**Sus scrofa XP_013834051.1 60S ribosomal protein L9 isoform X1**

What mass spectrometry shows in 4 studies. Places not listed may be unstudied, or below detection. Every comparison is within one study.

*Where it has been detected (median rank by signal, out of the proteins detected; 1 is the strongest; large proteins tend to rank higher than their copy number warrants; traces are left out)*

• muscle satellite cells: rank 190 of 2700 (1 study)
• skeletal muscle (upper arm): rank 480 of 1600 (1 study)
• skeletal muscle: rank 550 of 1800 (2 studies)
• mandibular alveolar bone: rank 260 of 400 (1 study)
• skeletal muscle (thigh): rank 560 of 1700 (1 study)
• maxillary alveolar bone: rank 300 of 430 (1 study)
• triceps brachii muscle: rank 480 of 950 (1 study)
• biceps femoris muscle: rank 470 of 910 (1 study)
• heart: rank 730 of 1700 (1 study)